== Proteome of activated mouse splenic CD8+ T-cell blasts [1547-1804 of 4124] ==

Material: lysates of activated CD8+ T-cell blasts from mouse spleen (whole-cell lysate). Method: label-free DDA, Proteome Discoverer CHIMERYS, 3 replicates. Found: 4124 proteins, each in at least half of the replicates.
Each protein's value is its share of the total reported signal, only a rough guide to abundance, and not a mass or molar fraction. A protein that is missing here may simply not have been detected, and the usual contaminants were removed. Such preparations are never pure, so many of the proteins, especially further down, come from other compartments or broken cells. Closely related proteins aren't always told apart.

- Fkbp1a Peptidyl-prolyl cis-trans isomerase FKBP1A; 49 ppm
- Eif2b2 Translation initiation factor eIF2B subunit beta; 49 ppm
- Prdx4 Peroxiredoxin-4; 49 ppm
- Dnajc3 DnaJ homolog subfamily C member 3; 49 ppm
- Cstf3 Cleavage stimulation factor subunit 3; 49 ppm
- Snx12 Sorting nexin-12; 49 ppm
- Cebpz CCAAT/enhancer-binding protein zeta; 49 ppm
- Ccdc47 PAT complex subunit CCDC47; 49 ppm
- Sdf2l1 Stromal cell-derived factor 2-like protein 1; 49 ppm
- Scfd1 Sec1 family domain-containing protein 1; 49 ppm
- Anxa1 Annexin A1; 49 ppm
- Slfn2 Schlafen family member 2; 49 ppm
- Stat3 Signal transducer and activator of transcription 3; 49 ppm
- Nbeal2 Neurobeachin-like protein 2; 48 ppm
- Las1l Ribosomal biogenesis protein LAS1L; 48 ppm
- Rad50 DNA repair protein RAD50; 48 ppm
- Pus1 Pseudouridylate synthase 1 homolog; 48 ppm
- Mrm1 rRNA methyltransferase 1, mitochondrial; 48 ppm
- Myo1f Unconventional myosin-If; 48 ppm
- Pold2 DNA polymerase delta subunit 2; 48 ppm
- Crlf3 Cytokine receptor-like factor 3; 48 ppm
- Pgrmc2 Membrane-associated progesterone receptor component 2; 48 ppm
- Ndufa10 NADH dehydrogenase [ubiquinone] 1 alpha subcomplex subunit 10, mitochondrial; 48 ppm
- Znf207 BUB3-interacting and GLEBS motif-containing protein ZNF207; 48 ppm
- Trmt2a tRNA (uracil-5-)-methyltransferase homolog A; 48 ppm
- Lypla1 Acyl-protein thioesterase 1; 48 ppm
- Nop14 Nucleolar protein 14; 47 ppm
- Mta1 Metastasis-associated protein MTA1; 47 ppm
- Nhp2 H/ACA ribonucleoprotein complex subunit 2; 47 ppm
- Emd Emerin; 47 ppm
- Cd8a T-cell surface glycoprotein CD8 alpha chain; 47 ppm
- Gmppb Mannose-1-phosphate guanylyltransferase catalytic subunit beta; 47 ppm
- Agfg1 Arf-GAP domain and FG repeat-containing protein 1; 47 ppm
- Jaml Junctional adhesion molecule-like; 47 ppm
- Uchl1 Ubiquitin carboxyl-terminal hydrolase isozyme L1; 47 ppm
- Fth1 Ferritin heavy chain; 47 ppm
- Tbl1xr1 F-box-like/WD repeat-containing protein TBL1XR1; 47 ppm
- Rbm17 Splicing factor 45; 47 ppm
- Cpox Oxygen-dependent coproporphyrinogen-III oxidase, mitochondrial; 47 ppm
- Nt5c3b 7-methylguanosine phosphate-specific 5'-nucleotidase; 47 ppm
- Cand2 Cullin-associated NEDD8-dissociated protein 2; 47 ppm
- Coro2a Coronin-2A; 47 ppm
- Pmpcb Mitochondrial-processing peptidase subunit beta; 47 ppm
- Ndufa8 NADH dehydrogenase [ubiquinone] 1 alpha subcomplex subunit 8; 47 ppm
- Tacc3 Transforming acidic coiled-coil-containing protein 3; 47 ppm
- Ppp1cb Serine/threonine-protein phosphatase PP1-beta catalytic subunit; 47 ppm
- Naxe NAD(P)H-hydrate epimerase; 47 ppm
- Prim1 DNA primase small subunit; 47 ppm
- Tmem33 Transmembrane protein 33; 46 ppm
- Oas3 2'-5'-oligoadenylate synthase 3; 46 ppm
- Fip1l1 Pre-mRNA 3'-end-processing factor FIP1; 46 ppm
- Eci1 Enoyl-CoA delta isomerase 1, mitochondrial; 46 ppm
- Ptpn2 Tyrosine-protein phosphatase non-receptor type 2; 46 ppm
- Ppp4c Serine/threonine-protein phosphatase 4 catalytic subunit; 46 ppm
- Surf4 Surfeit locus protein 4; 46 ppm
- Smarce1 SWI/SNF-related matrix-associated actin-dependent regulator of chromatin subfamily E member 1; 46 ppm
- Csnk2a2 Casein kinase II subunit alpha'; 46 ppm
- Imp3 U3 small nucleolar ribonucleoprotein protein IMP3; 46 ppm
- Cstb Cystatin-B; 46 ppm
- Kif4 Chromosome-associated kinesin KIF4; 46 ppm
- Camk2d Calcium/calmodulin-dependent protein kinase type II subunit delta; 46 ppm
- Clint1 Clathrin interactor 1; 46 ppm
- Pelp1 Proline-, glutamic acid- and leucine-rich protein 1; 46 ppm
- Pycr3 Pyrroline-5-carboxylate reductase 3; 45 ppm
- Gnb4 Guanine nucleotide-binding protein subunit beta-4; 45 ppm
- Rbm12 RNA-binding protein 12; 45 ppm
- Ada Adenosine deaminase; 45 ppm
- Jak1 Tyrosine-protein kinase JAK1; 45 ppm
- Vwa5a von Willebrand factor A domain-containing protein 5A; 45 ppm
- Wdhd1 WD repeat and HMG-box DNA-binding protein 1; 45 ppm
- Aarsd1 Alanyl-tRNA editing protein Aarsd1; 45 ppm
- Golm1 Golgi membrane protein 1; 45 ppm
- Gpx4 Phospholipid hydroperoxide glutathione peroxidase GPX4; 45 ppm
- Cnot11 CCR4-NOT transcription complex subunit 11; 45 ppm
- Gmppa Mannose-1-phosphate guanylyltransferase regulatory subunit alpha; 45 ppm
- Gbf1 Golgi-specific brefeldin A-resistance guanine nucleotide exchange factor 1; 45 ppm
- Son Protein SON; 45 ppm
- Ptpn7 Tyrosine-protein phosphatase non-receptor type 7; 45 ppm
- Pmpca Mitochondrial-processing peptidase subunit alpha; 45 ppm
- Vps25 Vacuolar protein-sorting-associated protein 25; 45 ppm
- Nol10 Nucleolar protein 10; 45 ppm
- Itk Tyrosine-protein kinase ITK/TSK; 45 ppm
- Atp6v1c1 V-type proton ATPase subunit C 1; 45 ppm
- Ddx10 Probable ATP-dependent RNA helicase DDX10; 45 ppm
- Lrch3 DISP complex protein LRCH3; 44 ppm
- Aldoc Fructose-bisphosphate aldolase C; 44 ppm
- Def6 Differentially expressed in FDCP 6; 44 ppm
- Gpx1 Glutathione peroxidase 1; 44 ppm
- Myo9b Unconventional myosin-IXb; 44 ppm
- Hexb Beta-hexosaminidase subunit beta; 44 ppm
- Itih5 Inter-alpha-trypsin inhibitor heavy chain H5; 44 ppm
- Prkaca cAMP-dependent protein kinase catalytic subunit alpha; 44 ppm
- Polr2h DNA-directed RNA polymerases I, II, and III subunit RPABC3; 44 ppm
- Vps16 Vacuolar protein sorting-associated protein 16 homolog; 44 ppm
- Copz1 Coatomer subunit zeta-1; 44 ppm
- Pepd Xaa-Pro dipeptidase; 44 ppm
- Tm7sf3 Transmembrane 7 superfamily member 3; 44 ppm
- Rock1 Rho-associated protein kinase 1; 44 ppm
- Magt1 Dolichyl-diphosphooligosaccharide--protein glycosyltransferase subunit MAGT1; 44 ppm
- Ptgir Prostacyclin receptor; 44 ppm
- Crkl Crk-like protein; 44 ppm
- H2-T23 H-2 class I histocompatibility antigen, D-37 alpha chain; 44 ppm, detected in 2 of 3
- Mtx1 Metaxin-1; 44 ppm
- Itpa Inosine triphosphate pyrophosphatase; 44 ppm
- Atp6v1d V-type proton ATPase subunit D; 44 ppm
- Ncln BOS complex subunit NCLN; 43 ppm
- Tradd Tumor necrosis factor receptor type 1-associated DEATH domain protein; 43 ppm
- Pik3cd Phosphatidylinositol 4,5-bisphosphate 3-kinase catalytic subunit delta isoform; 43 ppm
- Metap1 Methionine aminopeptidase 1; 43 ppm
- Rab27a Ras-related protein Rab-27A; 43 ppm
- Nudt16l1 Tudor-interacting repair regulator protein; 43 ppm
- Padi2 Protein-arginine deiminase type-2; 43 ppm
- Atad1 Outer mitochondrial transmembrane helix translocase; 43 ppm
- Kpna6 Importin subunit alpha-7; 43 ppm
- Rtn4 Reticulon-4; 43 ppm
- Ap1g2 AP-1 complex subunit gamma-like 2; 43 ppm
- Tsfm Elongation factor Ts, mitochondrial; 43 ppm
- Nol7 U3 small nucleolar RNA-associated protein NOL7; 43 ppm
- Bysl Bystin; 43 ppm
- Polr1b DNA-directed RNA polymerase I subunit RPA2; 43 ppm
- Atp5mf ATP synthase F(0) complex subunit f, mitochondrial; 43 ppm
- Rps28 Small ribosomal subunit protein eS28; 43 ppm
- Prkcq Protein kinase C theta type; 43 ppm
- Slc29a1 Equilibrative nucleoside transporter 1; 42 ppm
- Cblb E3 ubiquitin-protein ligase CBL-B; 42 ppm
- Polr1c DNA-directed RNA polymerases I and III subunit RPAC1; 42 ppm
- Ybx3 Y-box-binding protein 3; 42 ppm
- Rrp1b Ribosomal RNA processing protein 1 homolog B; 42 ppm
- Epb41l2 Band 4.1-like protein 2; 42 ppm
- Tmem134 Transmembrane protein 134; 42 ppm
- Them6 Protein THEM6; 42 ppm
- Ncstn Nicastrin; 42 ppm
- Lag3 Lymphocyte activation gene 3 protein; 42 ppm
- Eif4h Eukaryotic translation initiation factor 4H; 42 ppm
- Pwp2 Periodic tryptophan protein 2 homolog; 42 ppm
- Mettl16 RNA N(6)-adenosine-methyltransferase METTL16; 42 ppm
- Ap3b1 AP-3 complex subunit beta-1; 42 ppm
- Brd4 Bromodomain-containing protein 4; 42 ppm
- Mkrn2 E3 ubiquitin-protein ligase makorin-2; 42 ppm
- Rbm27 RNA-binding protein 27; 42 ppm
- Ptcd3 Small ribosomal subunit protein mS39; 42 ppm
- Unc45a Protein unc-45 homolog A; 42 ppm
- Exosc9 Exosome complex component RRP45; 42 ppm
- Rsu1 Ras suppressor protein 1; 42 ppm
- Nucb1 Nucleobindin-1; 42 ppm
- Sf3b4 Splicing factor 3B subunit 4; 42 ppm
- Sdad1 Protein SDA1 homolog; 42 ppm
- Pno1 RNA-binding protein PNO1; 41 ppm
- Prim2 DNA primase large subunit; 41 ppm
- F2r Proteinase-activated receptor 1; 41 ppm
- Ndufa9 NADH dehydrogenase [ubiquinone] 1 alpha subcomplex subunit 9, mitochondrial; 41 ppm
- Seh1l Nucleoporin SEH1; 41 ppm
- Pigt GPI-anchor transamidase component PIGT; 41 ppm
- Pura Transcriptional activator protein Pur-alpha; 41 ppm
- Pld3 5'-3' exonuclease PLD3; 41 ppm
- Clip1 CAP-Gly domain-containing linker protein 1; 41 ppm
- Get3 ATPase GET3; 41 ppm
- Tnpo3 Transportin-3; 41 ppm
- Slfn1 Schlafen family member 1; 41 ppm
- Rela Transcription factor p65; 41 ppm
- Arl1 ADP-ribosylation factor-like protein 1; 41 ppm
- Csrp1 Cysteine and glycine-rich protein 1; 41 ppm
- Stt3b Dolichyl-diphosphooligosaccharide--protein glycosyltransferase subunit STT3B; 41 ppm
- Flnb Filamin-B; 41 ppm
- Ptk2b Protein-tyrosine kinase 2-beta; 41 ppm
- Pfdn1 Prefoldin subunit 1; 41 ppm
- Gar1 H/ACA ribonucleoprotein complex subunit 1; 41 ppm
- Polr2c DNA-directed RNA polymerase II subunit RPB3; 40 ppm
- Rgs12 Regulator of G-protein signaling 12; 40 ppm
- Clpx ATP-dependent clpX-like chaperone, mitochondrial; 40 ppm
- Metap2 Methionine aminopeptidase 2; 40 ppm
- Xrcc5 X-ray repair cross-complementing protein 5; 40 ppm
- Akap13 A-kinase anchor protein 13; 40 ppm
- Wdr82 WD repeat-containing protein 82; 40 ppm
- Utp14a U3 small nucleolar RNA-associated protein 14 homolog A; 40 ppm
- Ubqln1 Ubiquilin-1; 40 ppm
- Rps6ka1 Ribosomal protein S6 kinase alpha-1; 40 ppm
- Eml2 Echinoderm microtubule-associated protein-like 2; 40 ppm
- Uck2 Uridine-cytidine kinase 2; 40 ppm
- Rpp30 Ribonuclease P protein subunit p30; 40 ppm
- Cnpy2 Protein canopy homolog 2; 40 ppm
- Ago2 Protein argonaute-2; 40 ppm
- Phf6 PHD finger protein 6; 40 ppm
- Tm9sf3 Transmembrane 9 superfamily member 3; 40 ppm
- P2rx7 P2X purinoceptor 7; 40 ppm
- Strn Striatin; 40 ppm
- Ly75 Lymphocyte antigen 75; 40 ppm
- Ahctf1 Protein ELYS; 40 ppm
- Pml Protein PML; 40 ppm
- Ppp3cb Serine/threonine-protein phosphatase 2B catalytic subunit beta isoform; 40 ppm
- Noc3l Nucleolar complex protein 3 homolog; 40 ppm
- Xrn1 5'-3' exoribonuclease 1; 40 ppm
- Pcyt2 Ethanolamine-phosphate cytidylyltransferase; 39 ppm
- Ssu72 RNA polymerase II subunit A C-terminal domain phosphatase SSU72; 39 ppm
- Rab21 Ras-related protein Rab-21; 39 ppm
- Ier3ip1 Immediate early response 3-interacting protein 1; 39 ppm
- Atg7 Ubiquitin-like modifier-activating enzyme ATG7; 39 ppm
- Anxa4 Annexin A4; 39 ppm
- Atp5me ATP synthase F(0) complex subunit e, mitochondrial; 39 ppm
- Pgm2 Phosphopentomutase; 39 ppm
- Usp47 Ubiquitin carboxyl-terminal hydrolase 47; 39 ppm
- Ppil1 Peptidyl-prolyl cis-trans isomerase-like 1; 39 ppm
- Pigs GPI-anchor transamidase component PIGS; 39 ppm
- Gch1 GTP cyclohydrolase 1; 39 ppm
- Cbl E3 ubiquitin-protein ligase CBL; 39 ppm
- Ctps2 CTP synthase 2; 39 ppm
- Echs1 Enoyl-CoA hydratase, mitochondrial; 39 ppm
- Eefsec Selenocysteine-specific elongation factor; 39 ppm
- Alcam CD166 antigen; 39 ppm
- Nup85 Nuclear pore complex protein Nup85; 39 ppm
- Nup43 Nucleoporin Nup43; 39 ppm
- Adk Adenosine kinase; 39 ppm
- Itga4 Integrin alpha-4; 39 ppm
- Tubg1 Tubulin gamma-1 chain; 39 ppm
- Mphosph10 U3 small nucleolar ribonucleoprotein protein MPP10; 38 ppm
- Afg3l1 Mitochondrial inner membrane m-AAA protease component AFG3L1; 38 ppm
- Kpna4 Importin subunit alpha-3; 38 ppm
- Nup62 Nuclear pore glycoprotein p62; 38 ppm
- Mrpl37 Large ribosomal subunit protein mL37; 38 ppm
- Pmvk Phosphomevalonate kinase; 38 ppm
- Nop16 Nucleolar protein 16; 38 ppm
- Pgp Glycerol-3-phosphate phosphatase; 38 ppm
- Kif2a Kinesin-like protein KIF2A; 38 ppm
- Inpp5b Type II inositol 1,4,5-trisphosphate 5-phosphatase; 38 ppm
- Ndufaf2 NADH dehydrogenase [ubiquinone] 1 alpha subcomplex assembly factor 2; 38 ppm
- Cdk11b Cyclin-dependent kinase 11B; 38 ppm
- Lsm8 U6 snRNA-associated Sm-like protein LSm8; 38 ppm
- Rab8b Ras-related protein Rab-8B; 38 ppm
- Utp20 Small subunit processome component 20 homolog; 38 ppm
- Ppp2r5a Serine/threonine-protein phosphatase 2A 56 kDa regulatory subunit alpha isoform; 38 ppm
- Psmg2 Proteasome assembly chaperone 2; 38 ppm
- Tsnax Translin-associated protein X; 38 ppm
- Mat2b Methionine adenosyltransferase 2 subunit beta; 38 ppm
- Araf Serine/threonine-protein kinase A-Raf; 38 ppm
- Noc2l Nucleolar complex protein 2 homolog; 38 ppm
- Ythdf2 YTH domain-containing family protein 2; 38 ppm
- Aurkb Aurora kinase B; 38 ppm
- Chm Rab proteins geranylgeranyltransferase component A 1; 38 ppm
- Sgta Small glutamine-rich tetratricopeptide repeat-containing protein alpha; 37 ppm
- Cnnm4 Metal transporter CNNM4; 37 ppm
- Dcaf13 DDB1- and CUL4-associated factor 13; 37 ppm
- Rap2c Ras-related protein Rap-2c; 37 ppm
- Xab2 Pre-mRNA-splicing factor SYF1; 37 ppm
- Pwp1 Periodic tryptophan protein 1 homolog; 37 ppm
- Gabpa GA-binding protein alpha chain; 37 ppm
- Lmnb2 Lamin-B2; 37 ppm
- Dok2 Docking protein 2; 37 ppm
- Ddx52 Probable ATP-dependent RNA helicase DDX52; 37 ppm
- Mrpl4 Large ribosomal subunit protein uL4m; 37 ppm
- Ranbp3 Ran-binding protein 3; 37 ppm
- Birc2 Baculoviral IAP repeat-containing protein 2; 37 ppm
- Paox Peroxisomal N(1)-acetyl-spermine/spermidine oxidase; 37 ppm
- Ppp4r3a Serine/threonine-protein phosphatase 4 regulatory subunit 3A; 37 ppm
- Aldh2 Aldehyde dehydrogenase, mitochondrial; 37 ppm
- S1pr4 Sphingosine 1-phosphate receptor 4; 36 ppm
- Wtap Pre-mRNA-splicing regulator WTAP; 36 ppm
- Dctn3 Dynactin subunit 3; 36 ppm
- Tyk2 Non-receptor tyrosine-protein kinase TYK2; 36 ppm